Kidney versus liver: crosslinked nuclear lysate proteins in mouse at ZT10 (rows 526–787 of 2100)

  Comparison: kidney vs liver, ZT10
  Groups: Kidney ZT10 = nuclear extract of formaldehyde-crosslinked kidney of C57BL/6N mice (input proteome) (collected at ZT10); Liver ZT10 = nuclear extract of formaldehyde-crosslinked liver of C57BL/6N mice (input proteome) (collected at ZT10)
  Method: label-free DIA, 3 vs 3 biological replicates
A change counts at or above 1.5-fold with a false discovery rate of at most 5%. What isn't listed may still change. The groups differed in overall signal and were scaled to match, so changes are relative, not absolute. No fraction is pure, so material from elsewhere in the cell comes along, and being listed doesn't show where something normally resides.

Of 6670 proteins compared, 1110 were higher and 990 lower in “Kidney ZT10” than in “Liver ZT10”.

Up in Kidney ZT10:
  Chchd6 – MICOS complex subunit Mic25; 5.8x, 3/3 agree
  Fabp3 – Fatty acid-binding protein, heart; 5.7x, 3/3 agree
  Plpp1 – Phospholipid phosphatase 1; 5.7x, 3/3 agree
  Clcn5 – H(+)/Cl(-) exchange transporter 5; 5.7x, 3/3 agree
  Mpp1 – 55 kDa erythrocyte membrane protein; 5.6x, 3/3 agree
  Arhgef16 – Rho guanine nucleotide exchange factor 16; 5.6x, 3/3 agree
  Ampd3 – AMP deaminase 3; 5.5x, 3/3 agree
  Hscb – Iron-sulfur cluster co-chaperone protein HscB; 5.5x, 3/3 agree
  Syn2 – Synapsin-2; 5.5x, 3/3 agree
  Plcd1 – 1-phosphatidylinositol 4,5-bisphosphate phosphodiesterase delta-1; 5.5x, 3/3 agree
  Sypl1 – Synaptophysin-like protein 1; 5.4x, 3/3 agree
  Arhgef2 – Rho guanine nucleotide exchange factor 2; 5.4x, 3/3 agree
  Keg1 – Glycine N-acyltransferase-like protein Keg1; 5.4x, 3/3 agree
  Rab3ip – Rab-3A-interacting protein; 5.4x, 3/3 agree
  Gnpda1 – Glucosamine-6-phosphate deaminase 1; 5.4x, 3/3 agree
  Myo5b – Unconventional myosin-Vb; 5.3x, 3/3 agree
  Aspa – Aspartoacylase; 5.3x, 3/3 agree
  Dynll1 – Dynein light chain 1, cytoplasmic; 5.2x, 3/3 agree
  Pitpnm1 – Membrane-associated phosphatidylinositol transfer protein 1; 5.2x, 3/3 agree
  Macroh2a2 – Core histone macro-H2A.2; 5.2x, 3/3 agree
  Paox – Peroxisomal N(1)-acetyl-spermine/spermidine oxidase; 5.2x, 3/3 agree
  Ano6 – Anoctamin-6; 5.2x, 3/3 agree
  Lmbrd2 – G-protein coupled receptor-associated protein LMBRD2; 5.2x, 3/3 agree
  Sult1c2 – Sulfotransferase 1C2; 5.1x, 3/3 agree
  Slc25a51 – Mitochondrial nicotinamide adenine dinucleotide transporter SLC25A51; 5.1x, 3/3 agree
  Eogt – EGF domain-specific O-linked N-acetylglucosamine transferase; 5.1x, 3/3 agree
  Snx8 – Sorting nexin-8; 5.1x, 3/3 agree
  Akr1a1 – Aldo-keto reductase family 1 member A1; 5.1x, 3/3 agree
  App – Amyloid-beta precursor protein; 5x, 3/3 agree
  S100a11 – Protein S100-A11; 5x, 3/3 agree
  Pdp1 – [Pyruvate dehydrogenase [acetyl-transferring]]-phosphatase 1, mitochondrial; 5x, 3/3 agree
  Cotl1 – Coactosin-like protein; 5x, 3/3 agree
  Csrp1 – Cysteine and glycine-rich protein 1; 5x, 3/3 agree
  Irag1 – Inositol 1,4,5-triphosphate receptor associated 1; 5x, 3/3 agree
  Fhl1 – Four and a half LIM domains protein 1; 5x, 3/3 agree
  Gm2a – Ganglioside GM2 activator; 4.9x, 3/3 agree
  Rufy2 – RUN and FYVE domain-containing protein 2; 4.9x, 3/3 agree
  Lamb1 – Laminin subunit beta-1; 4.9x, 3/3 agree
  Relb – Transcription factor RelB; 4.9x, 3/3 agree
  Mcur1 – Mitochondrial calcium uniporter regulator 1; 4.9x, 3/3 agree
  Pck2 – Phosphoenolpyruvate carboxykinase [GTP], mitochondrial; 4.9x, 3/3 agree
  Aqp1 – Aquaporin-1; 4.9x, 3/3 agree
  Arhgap32 – Rho GTPase-activating protein 32; 4.9x, 3/3 agree
  Pdzk1 – Na(+)/H(+) exchange regulatory cofactor NHE-RF3; 4.8x, 3/3 agree
  Plin4 – Perilipin-4; 4.8x, 3/3 agree
  Gnaq – Guanine nucleotide-binding protein G(q) subunit alpha; 4.8x, 3/3 agree
  Klhdc7a – Kelch domain-containing protein 7A; 4.8x, 3/3 agree
  Add3 – Gamma-adducin; 4.8x, 3/3 agree
  Cdipt – CDP-diacylglycerol--inositol 3-phosphatidyltransferase; 4.7x, 3/3 agree
  Ston2 – Stonin-2; 4.7x, 3/3 agree
  Slc27a1 – Long-chain fatty acid transport protein 1; 4.7x, 3/3 agree
  Samd9l – Sterile alpha motif domain-containing protein 9-like; 4.7x, 3/3 agree
  Gys1 – Glycogen [starch] synthase, muscle; 4.7x, 3/3 agree
  Ak4 – Adenylate kinase 4, mitochondrial; 4.7x, 3/3 agree
  Upp1 – Uridine phosphorylase 1; 4.7x, 3/3 agree
  Acot8 – Acyl-coenzyme A thioesterase 8; 4.7x, 3/3 agree
  Lnpep – Leucyl-cystinyl aminopeptidase; 4.6x, 3/3 agree
  Atp6v1g1 – V-type proton ATPase subunit G 1; 4.6x, 3/3 agree
  Adissp – Adipose-secreted signaling protein; 4.6x, 3/3 agree
  Slc25a17 – Peroxisomal membrane protein PMP34; 4.6x, 3/3 agree
  Akr1b8 – Aldose reductase-related protein 2; 4.6x, 3/3 agree
  Pkd2 – Polycystin-2; 4.6x, 3/3 agree
  Card19 – Caspase recruitment domain-containing protein 19; 4.5x, 3/3 agree
  Ahcyl2 – Putative adenosylhomocysteinase 3; 4.5x, 3/3 agree
  Mars2 – Methionine--tRNA ligase, mitochondrial; 4.5x, 3/3 agree
  Enpp6 – Glycerophosphocholine cholinephosphodiesterase ENPP6; 4.5x, 3/3 agree
  Tusc3 – Dolichyl-diphosphooligosaccharide--protein glycosyltransferase subunit TUSC3; 4.5x, 3/3 agree
  Fmo2 – Dimethylaniline monooxygenase [N-oxide-forming] 2; 4.5x, 3/3 agree
  Mfsd10 – Major facilitator superfamily domain-containing protein 10; 4.5x, 3/3 agree
  Mtnd4 – NADH-ubiquinone oxidoreductase chain 4; 4.4x, 3/3 agree
  Acy3 – N-acyl-aromatic-L-amino acid amidohydrolase (carboxylate-forming); 4.4x, 3/3 agree
  Carmil1 – F-actin-uncapping protein LRRC16A; 4.4x, 3/3 agree
  Dock8 – Dedicator of cytokinesis protein 8; 4.4x, 3/3 agree
  Mto1 – 5-taurinomethyluridine-[tRNA] synthase subunit MTO1, mitochondrial; 4.4x, 3/3 agree
  Dmxl1 – DmX-like protein 1; 4.3x, 3/3 agree

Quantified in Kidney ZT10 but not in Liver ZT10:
  Mpp2 – MAGUK p55 subfamily member 2; 3/3 replicates
  Lrrc66 – Leucine-rich repeat-containing protein 66; 3/3 replicates
  Fermt1 – Fermitin family homolog 1; 3/3 replicates
  Slc15a2 – Solute carrier family 15 member 2; 3/3 replicates
  Dnajc6 – Auxilin; 3/3 replicates
  Slc6a19 – Sodium-dependent neutral amino acid transporter B(0)AT1; 3/3 replicates
  Ppp1r1b – Protein phosphatase 1 regulatory subunit 1B; 3/3 replicates
  Nherf4 – Na(+)/H(+) exchange regulatory cofactor NHE-RF4; 3/3 replicates
  Smim24 – Small integral membrane protein 24; 3/3 replicates
  Far1 – Fatty acyl-CoA reductase 1; 3/3 replicates
  Ly6c1 – Lymphocyte antigen 6C1; 3/3 replicates
  Fundc2 – FUN14 domain-containing protein 2; 3/3 replicates
  Evc – EvC complex member EVC; 3/3 replicates
  Slc25a36 – Solute carrier family 25 member 36; 3/3 replicates
  Spink1 – Serine protease inhibitor Kazal-type 1; 3/3 replicates
  Hddc2 – 5'-deoxynucleotidase HDDC2; 3/3 replicates
  Tspan33 – Tetraspanin-33; 3/3 replicates
  Ntn4 – Netrin-4; 3/3 replicates
  Phyhipl – Phytanoyl-CoA hydroxylase-interacting protein-like; 3/3 replicates
  Ppp1r16b – Protein phosphatase 1 regulatory inhibitor subunit 16B; 3/3 replicates
  Pax2 – Paired box protein Pax-2; 3/3 replicates
  Mcf2l – Guanine nucleotide exchange factor DBS; 3/3 replicates
  Tesc – Calcineurin B homologous protein 3; 3/3 replicates
  Pou3f3 – POU domain, class 3, transcription factor 3; 3/3 replicates
  Nat8f5 – Probable N-acetyltransferase family 8 member 5; 3/3 replicates
  Slc22a6 – Solute carrier family 22 member 6; 3/3 replicates
  Cspg4 – Chondroitin sulfate proteoglycan 4; 3/3 replicates
  Palm3 – Paralemmin-3; 3/3 replicates
  Tmem231 – Transmembrane protein 231; 3/3 replicates
  Slc44a2 – Choline transporter-like protein 2; 3/3 replicates
  Mogat2 – 2-acylglycerol O-acyltransferase 2; 3/3 replicates
  Rab38 – Ras-related protein Rab-38; 3/3 replicates
  Igf1r – Insulin-like growth factor 1 receptor; 3/3 replicates
  Mrm1 – rRNA methyltransferase 1, mitochondrial; 3/3 replicates
  Nrip2 – Nuclear receptor-interacting protein 2; 3/3 replicates
  B9d2 – B9 domain-containing protein 2; 3/3 replicates
  Dync2li1 – Cytoplasmic dynein 2 light intermediate chain 1; 3/3 replicates
  Cyp2d12 – Isoform of Q8BVD2, Cyp2d12 protein; 3/3 replicates
  Gpc1 – Glypican-1; 3/3 replicates
  Grtp1 – Growth hormone-regulated TBC protein 1; 3/3 replicates
  Thsd7a – Thrombospondin type-1 domain-containing protein 7A; 3/3 replicates
  Spon1 – Spondin-1; 3/3 replicates
  Eps8l1 – Epidermal growth factor receptor kinase substrate 8-like protein 1; 3/3 replicates
  Hsd3b2 – 3 beta-hydroxysteroid dehydrogenase/Delta 5-->4-isomerase type 2; 3/3 replicates
  St6galnac2 – Alpha-N-acetylgalactosaminide alpha-2,6-sialyltransferase 2; 3/3 replicates
  Ddr1 – Epithelial discoidin domain-containing receptor 1; 3/3 replicates
  Adgrg1 – Adhesion G-protein coupled receptor G1; 3/3 replicates
  Plcl1 – Inactive phospholipase C-like protein 1; 3/3 replicates
  Cnnm2 – Metal transporter CNNM2; 3/3 replicates
  Micu3 – Calcium uptake protein 3, mitochondrial; 3/3 replicates
  Cep131 – Centrosomal protein of 131 kDa; 3/3 replicates
  Tmem65 – Transmembrane protein 65; 3/3 replicates
  Rhof – Rho-related GTP-binding protein RhoF; 3/3 replicates
  Traf3ip3 – TRAF3-interacting JNK-activating modulator; 3/3 replicates
  Aqp2 – Aquaporin-2; 3/3 replicates
  Olfml3 – Olfactomedin-like protein 3; 3/3 replicates
  Tspan14 – Tetraspanin-14; 3/3 replicates
  Misp3 – MISP family member 3; 3/3 replicates
  Srcin1 – SRC kinase signaling inhibitor 1; 3/3 replicates
  Shroom4 – Protein Shroom4; 3/3 replicates
  Hoxa9/Hoxd10/Hoxc10/… – Homeobox protein Hox-A9; 3/3 replicates
  Tmem119 – Transmembrane protein 119; 3/3 replicates
  Aoah – Acyloxyacyl hydrolase; 3/3 replicates
  Ca15 – Carbonic anhydrase 15; 3/3 replicates
  Mogat1 – 2-acylglycerol O-acyltransferase 1; 3/3 replicates
  Wdr19 – WD repeat-containing protein 19; 3/3 replicates
  Aspm – Abnormal spindle-like microcephaly-associated protein homolog; 3/3 replicates
  Clcnka – Chloride channel protein ClC-Ka; 3/3 replicates
  Lpcat1 – Lysophosphatidylcholine acyltransferase 1; 3/3 replicates
  Rhbdf1 – Inactive rhomboid protein 1; 3/3 replicates
  Pigq – Phosphatidylinositol N-acetylglucosaminyltransferase subunit Q; 3/3 replicates
  Lxn – Latexin; 3/3 replicates
  Prkg1 – cGMP-dependent protein kinase 1; 3/3 replicates
  Wdr35 – WD repeat-containing protein 35; 3/3 replicates
  Xpnpep2 – Xaa-Pro aminopeptidase 2; 3/3 replicates

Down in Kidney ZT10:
  Cd47 – Leukocyte surface antigen CD47; 7.4x, 3/3 agree
  Lrp1 – Prolow-density lipoprotein receptor-related protein 1; 7.1x, 3/3 agree
  Stard10 – START domain-containing protein 10; 6.9x, 3/3 agree
  Pmvk – Phosphomevalonate kinase; 6.8x, 3/3 agree
  Inf2 – Inverted formin-2; 6.8x, 3/3 agree
  Mgmt – Methylated-DNA--protein-cysteine methyltransferase; 6.7x, 2/2 agree
  Cyp2a4 – Cytochrome P450 2A4; 6.7x, 3/3 agree
  Sntb1 – Beta-1-syntrophin; 6.6x, 3/3 agree
  Cyp2f2 – Cytochrome P450 2F2; 6.6x, 3/3 agree
  Plin2 – Perilipin-2; 6.6x, 2/2 agree
  Rusc2 – AP-4 complex accessory subunit RUSC2; 6.5x, 2/2 agree
  Shfl – Shiftless antiviral inhibitor of ribosomal frameshifting protein homolog; 6.5x, 3/3 agree
  Sema4g – Semaphorin-4G; 6.4x, 2/2 agree
  Lsr – Lipolysis-stimulated lipoprotein receptor; 6.3x, 3/3 agree
  Hsd11b1 – 11-beta-hydroxysteroid dehydrogenase 1; 6.3x, 3/3 agree
  Mvk – Mevalonate kinase; 6.1x, 3/3 agree
  Dpyd – Dihydropyrimidine dehydrogenase [NADP(+)]; 6x, 3/3 agree
  Fads2 – Acyl-CoA 6-desaturase; 6x, 3/3 agree
  Plbd1 – Phospholipase B-like 1; 6x, 3/3 agree
  Lrrc59 – Leucine-rich repeat-containing protein 59; 5.9x, 3/3 agree
  Ppa1 – Inorganic pyrophosphatase; 5.9x, 3/3 agree
  Rrbp1 – Ribosome-binding protein 1; 5.9x, 3/3 agree
  Mid1ip1 – Mid1-interacting protein 1; 5.9x, 2/2 agree
  Prdx6 – Peroxiredoxin-6; 5.8x, 3/3 agree
  Prdx4 – Peroxiredoxin-4; 5.8x, 3/3 agree
  Fads1 – Acyl-CoA (8-3)-desaturase; 5.7x, 3/3 agree
  Ifitm3 – Interferon-induced transmembrane protein 3; 5.7x, 3/3 agree
  Pon3 – Serum paraoxonase/lactonase 3; 5.7x, 3/3 agree
  Gstm4 – Glutathione S-transferase Mu 4; 5.7x, 3/3 agree
  Gbe1 – 1,4-alpha-glucan-branching enzyme; 5.7x, 3/3 agree
  Idnk – Probable gluconokinase; 5.6x, 2/2 agree
  Golim4 – Golgi integral membrane protein 4; 5.6x, 3/3 agree
  Dhx35 – RNA helicase; 5.6x, 3/3 agree
  Idi1 – Isopentenyl-diphosphate Delta-isomerase 1; 5.5x, 3/3 agree
  Q5EBG8 – Uncharacterized protein C1orf50 homolog; 5.5x, 3/3 agree
  Ssr1 – Translocon-associated protein subunit alpha; 5.5x, 3/3 agree
  Dap – Death-associated protein 1; 5.5x, 3/3 agree
  Cdh2 – Cadherin-2; 5.4x, 3/3 agree
  Acbd5 – Acyl-CoA-binding domain-containing protein 5; 5.4x, 3/3 agree
  H2-K1 – H-2 class I histocompatibility antigen, K-B alpha chain; 5.4x, 3/3 agree
  Pcyt2 – Ethanolamine-phosphate cytidylyltransferase; 5.3x, 3/3 agree
  Rab32 – Ras-related protein Rab-32; 5.3x, 3/3 agree
  Acsf2 – Medium-chain acyl-CoA ligase ACSF2, mitochondrial; 5.3x, 3/3 agree
  Scd1 – Acyl-CoA desaturase 1; 5.3x, 3/3 agree
  Cbs – Cystathionine beta-synthase; 5.2x, 3/3 agree
  Dhdh – Trans-1,2-dihydrobenzene-1,2-diol dehydrogenase; 5.2x, 3/3 agree
  Acacb – Acetyl-CoA carboxylase 2; 5.2x, 3/3 agree
  Aldh2 – Aldehyde dehydrogenase, mitochondrial; 5.1x, 3/3 agree
  Uroc1 – Urocanate hydratase; 5.1x, 3/3 agree
  Snx16 – Sorting nexin-16; 5.1x, 2/2 agree
  Fasn – Fatty acid synthase; 5.1x, 3/3 agree
  Acaa1b – 3-ketoacyl-CoA thiolase B, peroxisomal; 5.1x, 3/3 agree
  Lgals8 – Galectin-8; 5x, 3/3 agree
  Kyat1 – Kynurenine--oxoglutarate transaminase 1; 5x, 3/3 agree
  Larp1b – La ribonucleoprotein 1B; 5x, 3/3 agree
  Comt – Catechol O-methyltransferase; 4.9x, 3/3 agree
  Afmid – Kynurenine formamidase; 4.9x, 3/3 agree
  Mbl2 – Mannose-binding protein C; 4.9x, 3/3 agree
  Sephs2 – Selenide, water dikinase 2; 4.9x, 3/3 agree
  Srp19 – Isoform of Q9D7A6, Signal recognition particle 19 kDa protein; 4.9x, 3/3 agree
  Kpna2 – Importin subunit alpha-1; 4.9x, 3/3 agree
  Ugp2 – UTP--glucose-1-phosphate uridylyltransferase; 4.9x, 3/3 agree
  Gstp1 – Glutathione S-transferase P 1; 4.9x, 3/3 agree
  Acaa2 – 3-ketoacyl-CoA thiolase, mitochondrial; 4.8x, 3/3 agree
  Dsp – Desmoplakin; 4.8x, 3/3 agree
  Iqgap2 – Ras GTPase-activating-like protein IQGAP2; 4.8x, 3/3 agree
  Mia3 – Transport and Golgi organization protein 1 homolog; 4.7x, 3/3 agree
  Ggcx – Vitamin K-dependent gamma-carboxylase; 4.7x, 3/3 agree
  Fam25a – Protein FAM25A; 4.7x, 2/2 agree
  Coq8a – Atypical kinase COQ8A, mitochondrial; 4.7x, 3/3 agree
  Rrp15 – RRP15-like protein; 4.7x, 2/2 agree
  Ftl1 – Ferritin light chain 1; 4.7x, 3/3 agree
  Acat2 – Acetyl-CoA acetyltransferase, cytosolic; 4.6x, 3/3 agree
  Pdlim1 – PDZ and LIM domain protein 1; 4.6x, 3/3 agree
  Dmgdh – Dimethylglycine dehydrogenase, mitochondrial; 4.6x, 3/3 agree
  Tst – Thiosulfate sulfurtransferase; 4.6x, 3/3 agree

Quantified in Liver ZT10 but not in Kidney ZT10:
  Eaf1 – ELL-associated factor 1; 3/3 replicates
  Pdia2 – Protein disulfide-isomerase A2; 3/3 replicates
  H2-Q7/H2-Q9 – H-2 class I histocompatibility antigen, Q7 alpha chain; 3/3 replicates
  Stra6l – Stimulated by retinoic acid gene 6 protein-like; 3/3 replicates
  Rbp2 – Retinol-binding protein 2; 3/3 replicates
  Hspb2 – Heat shock protein beta-2; 3/3 replicates
  Myh3 – Myosin-3; 3/3 replicates
  Cpb2 – Carboxypeptidase B2; 3/3 replicates
  Zfpm1 – Zinc finger protein ZFPM1; 3/3 replicates
  Agr2 – Anterior gradient protein 2 homolog; 3/3 replicates
  Bhlhe40 – Class E basic helix-loop-helix protein 40; 3/3 replicates
  Whamm – WASP homolog-associated protein with actin, membranes and microtubules; 3/3 replicates
  Esr1 – Estrogen receptor; 3/3 replicates
  Pxdc1 – PX domain-containing protein 1; 3/3 replicates
  Onecut1 – Hepatocyte nuclear factor 6; 3/3 replicates
  Rnd3 – Rho-related GTP-binding protein RhoE; 3/3 replicates
  Slco2b1 – Solute carrier organic anion transporter family member 2B1; 3/3 replicates
  Ttyh2 – Protein tweety homolog 2; 3/3 replicates
  Gfap – Glial fibrillary acidic protein; 3/3 replicates
  Card6 – Caspase recruitment domain family, member 6; 3/3 replicates
  Chst13 – Carbohydrate sulfotransferase; 3/3 replicates
  Tmprss6 – Transmembrane protease serine 6; 3/3 replicates
  Kctd20 – BTB/POZ domain-containing protein KCTD20; 3/3 replicates
  Cd163 – Scavenger receptor cysteine-rich type 1 protein M130; 3/3 replicates
  Knop1 – Lysine-rich nucleolar protein 1; 3/3 replicates
  Haus1 – HAUS augmin-like complex subunit 1; 3/3 replicates
  Fam222b – Protein FAM222B; 3/3 replicates
  Aven – Cell death regulator Aven; 3/3 replicates
  Themis2 – Protein THEMIS2; 3/3 replicates
  Lacc1 – Purine nucleoside phosphorylase LACC1; 3/3 replicates
  Il18 – Interleukin-18; 3/3 replicates
  Mmp19 – Matrix metalloproteinase-19; 3/3 replicates
  C1ra – Complement C1r-A subcomponent; 3/3 replicates
  Chac2 – Putative glutathione-specific gamma-glutamylcyclotransferase 2; 3/3 replicates
  Fcn1 – Ficolin-1; 3/3 replicates
  Sult2a2 – Sulfotransferase 2A2; 3/3 replicates